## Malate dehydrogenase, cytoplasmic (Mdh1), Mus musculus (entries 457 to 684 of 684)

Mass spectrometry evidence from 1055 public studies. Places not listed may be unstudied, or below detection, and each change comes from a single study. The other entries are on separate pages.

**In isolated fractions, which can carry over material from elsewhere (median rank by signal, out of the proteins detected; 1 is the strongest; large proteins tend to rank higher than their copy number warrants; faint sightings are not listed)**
- embryonic fibroblasts, cytoplasm [no. 140 of 2000 (1 study)]
- liver, extracellular vesicles [no. 120 of 1400 (1 study)]
- T-cell blasts, T-cell immunological synaptosomes [no. 190 of 3300 (1 study)]
- hippocampus, synaptic membranes [no. 180 of 2900 (1 study)]
- hippocampus, FACS-sorted mossy fiber synaptosomes [no. 170 of 2400 (1 study)]
- prefrontal cortex, synaptic membranes [no. 200 of 3100 (1 study)]
- pancreatic cancer cells, culture medium [no. 190 of 2800 (1 study)]
- kidney, extracted fraction [no. 170 of 2300 (1 study)]
- embryonic stem cells, cytosol [no. 210 of 3300 (1 study)]
- 9091 pancreatic cancer cells, culture medium [no. 200 of 2700 (1 study)]
- MIN6 cells, culture medium [no. 130 of 1100 (1 study)]
- triceps brachii muscle, soluble fraction [no. 110 of 720 (1 study)]
- brain, membranes [no. 250 of 3700 (4 studies, 20 to 800)]
- frontal cortex, synaptosomes [no. 230 of 3000 (1 study)]
- Neuro-2a cells, soluble fraction [no. 150 of 1300 (1 study)]
- small intestinal epithelial cells, cytosol [no. 300 of 4900 (1 study)]
- RAW264.7 cells, culture medium [no. 120 of 680 (1 study)]
- liver, mitochondria [no. 210 of 2100 (6 studies, 87 to 330)]
- 8661 pancreatic cancer cells, culture medium [no. 230 of 2600 (1 study)]
- Renca cells, extracellular vesicles [no. 130 of 840 (1 study)]
- cerebral cortex, synaptic membranes [no. 160 of 1100 (1 study)]
- cerebral cortex, synaptic fraction [no. 200 of 1700 (1 study)]
- skeletal muscle, myofibrillar fraction [no. 160 of 1100 (1 study)]
- lung, insoluble fraction [no. 210 of 2000 (1 study)]
- heart, mitochondria [no. 180 of 1300 (8 studies, middle half 140 to 210)]
- retina, membranes [no. 320 of 4200 (1 study)]
- spleen macrophages, culture medium [no. 83 of 280 (1 study)]
- bone marrow c-Kit+ cells, culture medium [no. 160 of 1000 (1 study)]
- mast cell intracellular traps, secretome [no. 110 of 440 (1 study)]
- cytotoxic T cells, culture medium [no. 170 of 1000 (1 study)]
- pancreatic cancer cell lines, culture medium [no. 130 of 650 (1 study)]
- brown adipose tissue, mitochondria [no. 270 of 2700 (2 studies, 260 to 280)]
- brain, myelin [no. 200 of 1300 (2 studies, 150 to 250)]
- 3T3-J2 fibroblasts, culture medium [no. 180 of 1100 (1 study)]
- bone marrow, membranes [no. 520 of 8500 (1 study)]
- triceps brachii muscle, myofibrillar fraction [no. 120 of 460 (1 study)]
- sciatic nerve, myelin [no. 180 of 1000 (1 study)]
- hippocampus, plaque penumbra 2 [no. 120 of 440 (1 study)]
- iKras PDAC cells, OOPS organic phase [no. 310 of 2600 (1 study)]
- C2C12 myotubes, culture medium [no. 210 of 1200 (1 study)]
- embryonic stem cells, nucleus [no. 410 of 4200 (1 study)]
- skeletal muscle, insoluble fraction [no. 270 of 1800 (1 study)]
- induced regulatory T cells, cell surface [no. 310 of 2400 (1 study)]
- E0771 LM2 cells, plasma membrane [no. 390 of 3300 (1 study)]
- cytotoxic T cells, extracellular vesicles [no. 270 of 1500 (1 study)]
- blood serum, HDL [no. 170 of 610 (1 study)]
- MC38 cells, culture medium [no. 300 of 1800 (1 study)]
- mesothelial cells, membranes [no. 580 of 6000 (1 study)]
- liver, nuclear extract [no. 670 of 6500 (1 study)]
- kidney, mitochondria [no. 290 of 1100 (2 studies, 150 to 420)]
- brain, nucleus [no. 470 of 3100 (1 study)]
- pancreas, soluble fraction [no. 540 of 4000 (1 study)]
- small intestine, extracellular vesicles [no. 260 of 900 (1 study)]
- 4T1 cells, extracellular vesicles [no. 290 of 1100 (1 study)]
- heart, decellularized extracellular matrix [no. 460 of 2600 (1 study)]
- reprogrammed hepatocytes, culture medium [no. 370 of 1700 (1 study)]
- primary hepatocytes, insoluble fraction [no. 430 of 2200 (1 study)]
- forebrain, integral membranes [no. 420 of 1900 (1 study)]
- lung, nuclear extract [no. 820 of 7400 (1 study)]
- dermal microvascular endothelial cells, extracellular vesicles [no. 560 of 3300 (1 study)]
- brain endothelial cells, culture medium [no. 440 of 2000 (1 study)]
- tail tendon, soluble fraction [no. 510 of 2600 (1 study)]
- SCLC cells, extracellular vesicles [no. 530 of 2300 (1 study)]
- intestinal organoids, mitochondria [no. 630 of 2700 (1 study)]
- liver, nucleus [no. 670 of 2800 (1 study)]
- brown adipocytes, mitochondria [no. 720 of 3200 (1 study)]
- embryonic fibroblasts, membranes [no. 790 of 3700 (1 study)]
- early differentiated embryonic stem cells, chromatin [no. 940 of 4200 (1 study)]
- primary myoblasts, cytoplasm [no. 920 of 3800 (1 study)]
- hepatic stellate cells, membranes [no. 950 of 3900 (1 study)]
- lung, extracellular vesicles [no. 1100 of 3600 (1 study)]
- C2C12 cells, nucleus [no. 1500 of 5800 (1 study)]
- brain endothelial cells, extracellular vesicles [no. 1400 of 4900 (1 study)]
- small intestinal epithelial cells, membranes [no. 1700 of 6400 (1 study)]
- embryonic stem cells, chromatin [no. 2000 of 7900 (1 study)]

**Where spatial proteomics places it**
- cytosol [E14TG2a cells, RAW264.7 cells]

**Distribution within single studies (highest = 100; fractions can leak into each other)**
- liver mitochondria 100, kidney mitochondria 66, heart mitochondria 27, brown adipose tissue mitochondria 10
- mesangial cells 100, podocytes 96, glomerular endothelial cells 46
- intestinal villus 100, intestinal smooth muscle 50, intestinal crypt (Paneth cell-enriched) 38
- spleen 100, kidney 73, thymus 68, lung 35
- 4-cell embryo 100, late 2-cell embryo 88, late 1-cell embryo 87, morula 87, down to blastocyst 42
- microglia 100, cultured microglia 32, BV-2 cells 21
- heart 100, skeletal muscle 47, kidney 32, brain 28, down to lung 7
- dorsal spinal cord 100, sciatic nerve 99, dorsal root ganglion 47, paw skin 38
- fractions of neural stem cells: cytosol 100, whole 49, nucleus 5
- rod photoreceptors 100, cone photoreceptors 75, retina 20
- fractions of 4T1 cells: motile vesicles 100, 2800 g pellet 97, large extracellular vesicles 95, small extracellular vesicles 50, down to blebbisomes 45

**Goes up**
- trametinib plus nintedanib (3 days) vs untreated [secreted proteins in concentrated culture supernatant of mouse 9091 pancreatic cancer cells]: 2.4-fold (n=3)
- trametinib plus nintedanib (7 days) vs untreated [secreted proteins in concentrated culture supernatant of mouse 9091 pancreatic cancer cells]: 2.8-fold (n=3)
- mTOR inhibitor (5 days) vs normal E4.5 [single pre-implantation mouse embryos]: 1.7-fold (n=4)
- Candida albicans infection vs naive, in wild-type mice [blood plasma of C57BL/6J wild-type mice]: 13-fold (n=6)
- yeast infection (72 h) vs naive, in wild-type mice [blood plasma of 8-week-old C57BL/6J wild-type mice]: 13-fold (n=6)
- 5 days after Trypanosoma brucei brucei infection vs before infection, in control Black mice [blood plasma of C57BL/6 (Black) mice]: 6.8-fold (n=4)
- 5 days after Trypanosoma brucei brucei infection vs before infection, in haptoglobin-knockout mice [blood plasma of haptoglobin-knockout mice]: 7.2-fold (n=4)
- 12 days after Trypanosoma brucei brucei infection vs before infection, in control Black mice [blood plasma of C57BL/6 (Black) mice]: 2-fold (n=3)
- 12 days after Trypanosoma brucei brucei infection vs before infection, in haptoglobin-knockout mice [blood plasma of haptoglobin-knockout mice]: 2.7-fold (n=3)
- malaria-associated ARDS at 7 days post-infection vs uninfected control [serum of adult male DBA/2 mice]: 11-fold (n=4)
- malaria-associated ARDS at 9 days post-infection vs uninfected control [serum of adult male DBA/2 mice]: 5-fold (n=4)
- malaria-associated ARDS at 7 days post-infection vs uninfected control [TCA/acetone-precipitated serum of adult male DBA/2 mice]: 3.8-fold (n=4)
- 4 weeks vs 1 week of age [brain of C57BL/6J mice]: 2.8-fold (n=9)
- cold (6 °C) for 3 days vs thermoneutrality (30 °C) [crude mitochondrial fraction from brown adipose tissue of adult mice]: 1.5-fold (n=3)
- Cstb knockout vs wild type [cerebellar synaptosomes of postnatal day 14 mice]: 1.7-fold (n=5)
- differentiated enterocyte-like state (Wnt inhibition with IWP-2) vs crypt-like state (Wnt stimulation with CHIR99021) [mini-gut organoids grown from mouse Lgr5+ intestinal stem cells in Matrigel]: 2.1-fold (n=3)
- differentiated (Wnt inhibition, IWP-2) vs crypt-like (Wnt stimulation, CHIR99021) [mini-gut organoids grown in Matrigel from mouse Lgr5+ intestinal stem cells]: 2.1-fold (n=3)
- 4 weeks vs 1 week of age [kidney of C57BL/6J mice]: 2.8-fold (n=10)
- postnatal day 1 vs embryonic day 15.5, wild type [whole lenses of postnatal day 1 C57BL/6J mice vs whole lenses of embryonic day 15.5 C57BL/6J mice]: 1.3-fold (n=3)
- 4 weeks vs 1 week of age [liver of C57BL/6J mice]: 2.4-fold (n=10)
- lorlatinib vs DMSO [mouse lung tumor-derived cells expressing Eml4-Alk variant 3]: 1.7-fold (n=4)
- day 21 vs day 7 of osteogenic differentiation [matrix vesicles isolated from extracellular matrix of MC3T3-E1 mouse osteoblast cultures]: 1.8-fold (n=3)
- Ndufs4 knockout vs non-targeting control [allograft tumors of mouse melanoma cells grown in C57BL/6 mice]: 1.5-fold (n=4)
- lean-mouse adipocyte EVs (SEC) vs vehicle [SILAC heavy-labelled mouse MIN6 insulinoma cells]: 1.6-fold (n=4)
- lean-mouse adipocyte EVs (ultracentrifugation) vs vehicle [SILAC heavy-labelled mouse MIN6 insulinoma cells]: 1.6-fold (n=4)
- obese-mouse adipocyte EVs (ultracentrifugation) vs vehicle [SILAC heavy-labelled mouse MIN6 insulinoma cells]: 1.5-fold (n=4)
- postnatal day 15 vs day 10 [oocytes isolated from mouse ovaries]: 1.8-fold (n=6)
- beta-cell Vps41 knockout vs floxed control [pancreatic islets of female mice]: 1.6-fold (n=3)
- IFN-γ activation vs resting [phagosomes isolated from RAW264.7 mouse macrophages]: 3.4-fold (n=3)
- 14-week-old vs 4-week-old females [sciatic nerve of C57BL/6J mice]: 1.6-fold (n=3)
- old vs young [back skin of mice]: 1.3-fold (n=4)
- 4 weeks vs 1 week of age [spleen of C57BL/6J mice]: 2.5-fold (n=10)
- cold (5 °C) vs thermoneutral (30 °C), 3 weeks [subcutaneous white adipose tissue of male C57BL/6J mice]: 1.8-fold (n=5)
- oim/oim vs wild type, C57BL/6J background [tail tendon of 18-week-old female C57BL/6J mice, high-salt and SDS extract fraction]: 1.9-fold (n=3)

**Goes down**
- Lactobacillus reuteri lysate vs untreated, day 8 of differentiation [3T3-L1 adipocytes differentiated in culture]: 1.9-fold (n=4)
- high-fat diet vs regular chow diet, 6 months [aorta of Ldlr-deficient mice]: 1.6-fold (n=4)
- LPS + IL-4 stimulation vs naive [primary B cells from mouse lymph nodes, activated in culture]: 2.1-fold (n=3)
- activated vs naive [primary B cells from mouse lymph nodes]: 2-fold (n=3)
- LPS and IL-4 (24 h) vs naive [CD19+ B cells sorted from lymph nodes of adult C57BL/6 mice]: 2-fold (n=3)
- anti-CD40 + IL-4 (40 h) vs naive [B cells purified from lymph nodes of adult C57BL/6 mice]: 3.7-fold (n=3)
- anti-IgM (40 h) vs naive [B cells purified from lymph nodes of adult C57BL/6 mice]: 2.8-fold (n=3)
- anti-IgM + anti-CD40 (40 h) vs naive [B cells purified from lymph nodes of adult C57BL/6 mice]: 3.7-fold (n=3)
- anti-IgM + anti-CD40 + IL-4 (40 h) vs naive [B cells purified from lymph nodes of adult C57BL/6 mice]: 4.4-fold (n=3)
- anti-IgM + IL-4 (40 h) vs naive [B cells purified from lymph nodes of adult C57BL/6 mice]: 4.4-fold (n=3)
- blastocyst vs full-grown oocyte [blastocysts from C57BL/6J female x PWK/PhJ male mice, cultured in vitro from 8-cell embryos vs full-grown oocytes of C57BL/6J female mice]: 1.6-fold (n=2)
- Compound 27 Elovl1 inhibitor (7 days) vs vehicle [membrane fraction of bone marrow cells from INR leukemic mice co-cultured with bone marrow endothelial cells]: 1.7-fold (n=3)
- leukemia with heterozygous mutant IL7R vs control pro/pre-B cells [sorted CD45-intermediate B220-intermediate IgM-negative pro- and pre-B cell precursors from bone marrow of mice]: 1.9-fold (n=3)
- Fa2h knockout vs wild type, at 13 months of age [myelin purified from brains of mice]: 1.4-fold (n=3)
- LPS (48 h) vs unchallenged, wild type mice [bronchoalveolar lavage fluid of mice]: 2.1-fold
- LPS (48 h) vs unchallenged, mannose receptor knockout mice [bronchoalveolar lavage fluid of mice]: 2.3-fold
- 24 h anti-CD3/CD28 activation vs resting, wild type [naive CD4 T cells sorted from lymph nodes of mice]: 1.5-fold (n=3)
- CD3/CD28 activation for 24 h vs non-stimulated, empty vector [primary CD4+ T cells from mice transduced with an empty vector]: 1.8-fold (n=4)
- CD3/CD28 activation for 48 h vs non-stimulated, empty vector [primary CD4+ T cells from mice transduced with an empty vector]: 2.3-fold (n=4)
- CD3/CD28 stimulation for 48 h vs not stimulated, Foxk1 knockout [CD8+ T cells from wild-type mice]: 3.8-fold (n=4)
- neonatal vs normal-hearing adult [cochleae of male BALB/c mice vs cochleae of adult male BALB/c mice]: 2.6-fold (n=3)
- epithelial Dhps deletion vs floxed control, both infected with Citrobacter rodentium [isolated colonic epithelial cells of mice]: 1.8-fold (n=3)
- wild-type C. rodentium-attached cells (6 dpi) vs uninfected [EpCAM+ colonic epithelial cells sorted from distal colon of C57BL/6 mice]: 2.7-fold (n=3)
- CRM12 C. rodentium-attached cells (6 dpi) vs uninfected [EpCAM+ colonic epithelial cells sorted from distal colon of C57BL/6 mice]: 2.1-fold (n=3)
- Hpb infection (day 14) vs naive, in mast cell ST2 cKO mice [duodenum of adult MCPT5Cre x ST2f/f mast cell ST2 conditional knockout mice]: 1.5-fold (n=4)
- CYLD-deficient vs wild-type, day 3 of reprogramming [mouse embryonic fibroblasts and early iPSC colonies during reprogramming with Yamanaka factors]: 2.3-fold (n=3)
- CYLD-deficient vs wild-type, day 4 of reprogramming [mouse embryonic fibroblasts and early iPSC colonies during reprogramming with Yamanaka factors]: 3.6-fold (n=3)
- 2i + LIF medium vs serum + LIF medium [chromatin purified by SPACE from 46C mouse embryonic stem cells]: 1.6-fold (n=2)
- epiblast-like cells (48 h differentiation) vs naive embryonic stem cells, both wild type [epiblast-like cells differentiated for 48 h from mouse J1 embryonic stem cells vs naive mouse J1 embryonic stem cells cultured in 2i/LIF]: 1.7-fold (n=3)
- 8 weeks high-fat diet vs 8 weeks regular chow [epididymal visceral white adipose tissue of mice]: 1.9-fold (n=5)
- 4 weeks high-fat diet then 4 weeks chow vs 8 weeks regular chow [epididymal visceral white adipose tissue of mice]: 2.2-fold (n=5)
- Ssbp1 knockout vs control [ultrapure mitochondria isolated from hearts of 17-week-old mice]: 1.7-fold (n=5)
- heterozygous Chchd10 mutant knock-in vs wild type [heart tissue of mice]: 1.3-fold (n=4)
- cardiac-specific Cox10 knockout vs wild type [heart of young mice]: 1.3-fold (n=5)
- Polrmt knockout vs control [Percoll-purified mitochondria from hearts of mice]: 1.8-fold (n=9)
- Barth syndrome model vs wild type, both given solvent [heart tissue of mice]: 2-fold (n=3)
- Rbm20-R636Q homozygous (DCM) vs wild type, both given PBS [hearts of mice]: 1.4-fold (n=4)
- LPS (24 h) vs untreated, in MARCKS knockout cells [immortalized mouse macrophages with CRISPR MARCKS knockout]: 1.6-fold (n=3)
- wild-type Citrobacter rodentium infection vs uninfected [intestinal epithelial cells isolated from the colon of mice]: 1.6-fold (n=2)
- unilateral ureteral obstruction vs sham operation [kidney of adult mice]: 3-fold (n=5)
- DEN-induced tumor vs saline-treated liver [mitochondria isolated from liver of adult C3H/HeJ mice]: 2.4-fold (n=8)
- Apc/Smad4 intestinal cancer cachexia vs wild-type littermates, females [liver of C57BL/6N-background mice]: 1.4-fold (n=2)
- Apc/Smad4 intestinal cancer cachexia vs wild-type littermates, males [liver of C57BL/6N-background mice]: 1.6-fold (n=2)
- SEKI melanoma xenograft cachexia vs tumour-free controls, females [liver of BALB/c nude mice]: 1.5-fold (n=2)
- CCl4 vs olive oil control [liver of male C57BL/6 mice]: 1.4-fold (n=3)
- MYC-driven hepatocellular carcinoma (MYC on) vs normal liver (MYC off) [liver of LAP-tTA/tetO-MYC mice]: 3.4-fold (n=9)
- liver-specific Lonp1 knockout vs wild type [liver of mice]: 1.5-fold (n=3)
- osmotic stress (sucrose 450 mosm/L, 24 h) vs control medium, both mock transfected [mouse embryonic fibroblast (MEF) cells]: 1.7-fold (n=5)
- 4F mini-oocytes (day 21) vs in vivo fully grown oocytes [oocyte-like cells (mini-oocytes) induced in culture from mouse embryonic stem cells vs fully grown oocytes collected from ovaries of mice]: 1.6-fold (n=3)
- 24 h activation with anti-CD3/CD28 vs resting, young mice [naive CD4+ T cells purified from spleens of mice]: 2.5-fold (n=3)
- E17 vs E15.5 [polysome fraction from neocortex of CD-1 mice]: 1.9-fold (n=3)
- repeated LPS stimulation (LPS-tolerant) vs untreated [serum-free culture medium (secretome) of mouse RAW264.7 macrophages]: 1.6-fold (n=4)
- repeated LPS stimulation (LPS-tolerant) vs single LPS stimulation [serum-free culture medium (secretome) of mouse RAW264.7 macrophages]: 1.8-fold (n=4)
- Ube2h conditional knockout (Vav1-Cre) vs wild type [sorted blood reticulocytes of mice]: 1.3-fold (n=3)
- Maea conditional knockout (Vav1-Cre) vs wild type [sorted blood reticulocytes of mice]: 1.4-fold (n=2)
- Pkp2 conditional knockout vs control [right ventricle of mice]: 2.1-fold (n=5)
- activated (CD11a-positive) vs control (CD11a-negative) CD4+ T cells, in wild-type mice [flow-sorted splenic CD4+ T cells from Plasmodium chabaudi-infected mice at day 6 of infection]: 4.3-fold (n=3)
- activated (CD11a-positive) vs control (CD11a-negative) CD4+ T cells, in P2rx7 knockout mice [flow-sorted splenic CD4+ T cells from Plasmodium chabaudi-infected mice at day 6 of infection]: 5.1-fold (n=3)
- smooth muscle-specific LRP1 knockout vs wild type [superior mesenteric artery of 14-week-old mice]: 2.1-fold (n=4)

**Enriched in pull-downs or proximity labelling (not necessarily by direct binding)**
- doxycycline-induced V2 complementation vs no doxycycline [BiCAP GFP-trap pull-downs of FAM134B1-Venus fragment complexes from C2C12 myotubes]: 2.2-fold (n=4)
- light irradiation (100 mA) vs no light [biotin-labeled proteins enriched from mouse cerebellum after in vivo photo-proximity labeling with GRID2 nanobody Nb381-DBF and labeling reagent 2]: 2.8-fold (n=2)
- MCCA antibody IP vs IgG IP, mitolnc-deficient mice [anti-MCCA immunoprecipitates from heart lysates of mice]: 9.7-fold (n=3)
- APEX2-CCNF biotinylation with biotin-phenol vs without biotin-phenol [streptavidin pull-downs from mouse N2a cells stably expressing myc-APEX2-CCNF]: 9.7-fold (n=3)

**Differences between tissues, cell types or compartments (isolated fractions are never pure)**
- MoVes vs small EVs [extracellular vesicles from mouse 4T1 breast cancer cells]: 2.3-fold higher (n=3)
- MDVs vs parental mitochondria, PINK1 wild-type [Mus musculus brain]: 3.7-fold lower (n=3)
- MDVs vs parental mitochondria, PINK1 knockout [Mus musculus brain]: 5-fold lower (n=3)
- pericentric heterochromatin vs whole nuclei, brain [Mus musculus brain]: quantified only in brain nuclei (n=3)
- brain capillary fraction vs whole brain lysate [Mus musculus]: 6.6-fold lower (n=4)
- isolated brain endothelial cells vs full brain tissue [Mus musculus]: 3.5-fold lower (n=4)
- dorsal spinal cord vs dorsal root ganglia [Mus musculus]: 2.1-fold higher (n=6)
- heart vs brown adipose tissue [Mus musculus mitochondria]: 3-fold higher (n=5)
- heart vs skeletal muscle mitochondria, fed [Mus musculus mitochondria]: 14-fold higher (n=5)
- heart vs skeletal muscle [Mus musculus]: 2-fold higher (n=4)
- crypt region (Paneth cell-enriched) vs villi [laser-capture microdissected regions of mouse small intestine]: 2.6-fold lower (n=3)
- kidney vs brain [Mus musculus]: 1.3-fold higher (n=2)
- kidney vs liver, ZT4 [Mus musculus nuclear extract]: 4.4-fold higher (n=3)
- kidney vs liver, ZT7 [Mus musculus nuclear extract]: 5.8-fold higher (n=3)
- left atrium vs left ventricle [heart tissue of mice]: 1.7-fold lower (n=3)
- liver vs heart [Mus musculus mitochondria]: 3.7-fold higher (n=5)
- lung vs kidney [Mus musculus]: 2.5-fold lower (n=3)
- lung vs liver, ZT10 [Mus musculus nuclear extract]: 4-fold lower (n=3)
- mesangial cells vs endothelial cells [Mus musculus]: 2.2-fold higher (n=5)
- nucleus vs whole cell input [mouse neural stem cells]: 9.7-fold lower (n=4)
- nucleus vs cytosol [mouse neural stem cells]: 20-fold lower (n=4)
- podocytes vs endothelial cells [Mus musculus]: 1.7-fold higher (n=5)
- right atrium vs right ventricle [heart tissue of mice]: 1.7-fold lower (n=3)
- type IIb vs type I fibers [myosin-heavy-chain-immunolabeled, laser-microdissected skeletal muscle fibers from soleus and tibialis anterior of wild-type mice]: 2.7-fold lower (n=15)
- type IIx vs type I fibers [myosin-heavy-chain-immunolabeled, laser-microdissected skeletal muscle fibers from soleus and tibialis anterior of wild-type mice]: 2.3-fold lower (n=13)
- TIS vs parental cell lysate [Mus musculus T-cell blasts]: 2.6-fold higher (n=3)
- exosomes vs parental cell lysate [Mus musculus T-cell blasts]: 4.3-fold higher (n=3)
- TIS vs parental cell lysate [Mus musculus T-cell blasts]: 6-fold higher (n=3)
- exosomes vs parental cell lysate [Mus musculus T-cell blasts]: 1.6-fold higher (n=3)
- thymus vs spleen [Mus musculus]: 1.7-fold lower (n=3)

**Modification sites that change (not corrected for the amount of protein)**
- S241 phosphorylation (P14152): dexamethasone vs untreated, both insulin-stimulated [mouse 3T3-L1 adipocytes differentiated in culture]: 1.6-fold higher (n=4)
- S241 phosphorylation (P14152): EPO vs untreated, wild-type JAK2 [mouse Ba/F3 pro-B cells expressing JAK2]: 2.6-fold higher (n=4)
- S241 phosphorylation (P14152): ruxolitinib and EPO vs EPO alone, wild-type JAK2 [mouse Ba/F3 pro-B cells expressing JAK2]: 2.4-fold lower (n=4)
- S241 phosphorylation (P14152): ErbB2 knock-in with ERRα knockout vs wild type [hearts of 15-week-old male FVB mice]: 2.2-fold higher (n=5)
- S241 phosphorylation (P14152): hepatocyte Lkb1 knockout vs wild type, fasted [liver of adult male fasted mice with inducible hepatocyte-specific Lkb1 deletion or Cre-negative Lkb1 flox littermate controls]: 10-fold lower (n=4)
- S241 phosphorylation (P14152): long-acting glucagon analogue vs vehicle, chow diet [liver of mice]: 6-fold higher (n=4)
- S241 phosphorylation (P14152): long-acting glucagon analogue vs vehicle, wild type on high-fat diet [liver of mice]: 4.8-fold higher (n=4)
- S241 phosphorylation (P14152): 32 °C vs 37 °C, both in 350 mOsm/l medium [quiescent primary lung fibroblasts from mice, grown to confluence in culture]: 1.7-fold lower (n=2)
- S241 phosphorylation (P14152): Fgfr2 lacking exon 18 overexpression vs GFP [mouse NMuMG mammary epithelial cells stably expressing the indicated construct]: 2.3-fold lower (n=4)
- S241 phosphorylation (P14152): Fgfr2 lacking exon 18 vs full-length Fgfr2 [mouse NMuMG mammary epithelial cells stably expressing the indicated construct]: 1.6-fold lower (n=4)
- S333 phosphorylation (P14152): chronic insulin vs untreated, both insulin-stimulated [mouse 3T3-L1 adipocytes differentiated in culture]: 2.1-fold lower (n=4)
- S333 phosphorylation (P14152): antimycin A vs untreated, both insulin-stimulated [mouse 3T3-L1 adipocytes differentiated in culture]: 1.6-fold lower (n=4)
- S333 phosphorylation (P14152): 4OHT induction of cRAF-ErT2 (2 h) vs non-induced, both with DMSO [Erk1-knockout, Erk2-null mouse embryonic stem cells expressing analogue-sensitive Erk2 Q103A and inducible cRAF-ErT2]: 2.8-fold higher (n=3)
- Y192 phosphotyrosine (P14152): Fgfr2 lacking exon 18 vs full-length Fgfr2 [mouse NMuMG mammary epithelial cells stably expressing the indicated construct]: quantified only in Fgfr2-dE18 (n=3)